## PC 21:3

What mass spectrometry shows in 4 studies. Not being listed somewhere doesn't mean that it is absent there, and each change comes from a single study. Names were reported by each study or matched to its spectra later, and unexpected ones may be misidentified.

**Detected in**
• skeletal muscle (Danio rerio) [1 study]
• blood plasma (Homo sapiens) [1 study]
• kidney (Mus musculus) [1 study]
• supraspinatus muscle (Rattus norvegicus) [1 study]